## R102.4 (Uncharacterized protein R102.4), Caenorhabditis elegans

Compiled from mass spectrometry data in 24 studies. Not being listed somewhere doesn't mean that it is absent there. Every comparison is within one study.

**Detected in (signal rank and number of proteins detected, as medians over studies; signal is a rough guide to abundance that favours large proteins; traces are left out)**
- L4 larva | no. 1100 of 6000 (1 study)
- gravid adult | no. 880 of 3400 (1 study)
- whole body | no. 1100 of 5100 (8 studies, middle half 860 to 1200)
- young adult | no. 1300 of 5200 (2 studies, 960 to 1700)
- whole animal | no. 1300 of 4700 (4 studies, 820 to 2000)
- intestine | no. 960 of 2100 (1 study)
- whole organism | no. 1600 of 4100 (6 studies, 1300 to 1600)
- adult worm | no. 1300 of 2100 (1 study)
- gonad | no. 1400 of 2500 (1 study)

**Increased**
- day 5 vs day 1 of adulthood, wild type, in whole adult C. elegans worms: 1.9-fold (n=4)
- vhl-1(ok161) mutant vs wild type, in young adult Caenorhabditis elegans worms: 2.2-fold (n=3)

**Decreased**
- adult day 10 vs adult day 1, in single whole adult Caenorhabditis elegans worms: 4.9-fold (n=10)
- adult day 10 vs adult day 5, in single whole adult Caenorhabditis elegans worms: 4.2-fold (n=10)
- day 6 vs day 0, wild type, in insoluble protein aggregates from Caenorhabditis elegans: 5.1-fold (n=3)
- day 15 vs day 1 of adulthood, wild type, in whole adult C. elegans worms: 2.6-fold (n=4)
- ncl-1 RNAi vs control RNAi at adult day 2, in whole adult Caenorhabditis elegans worms fed E. coli HT115: 1.8-fold (n=5)
- ncl-1 RNAi vs control RNAi at adult day 6, in whole adult Caenorhabditis elegans worms fed E. coli HT115: 1.6-fold (n=5)
- adult day 12 vs adult day 2, both control RNAi, in whole adult Caenorhabditis elegans worms fed E. coli HT115: 6.6-fold (n=5)
- 200 µg/mL silica nanoparticles vs water mock control, in whole 4-day-old adult Caenorhabditis elegans EG1285 unc-47p::GFP GABAergic reporter worms: 2.7-fold (n=6)

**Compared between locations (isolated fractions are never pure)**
- gonad vs intestine, single-worm tissue, in Caenorhabditis elegans: 2.3-fold lower (n=6)
- gonad vs intestine, tissue pooled from five worms, in Caenorhabditis elegans: 2.7-fold lower (n=4)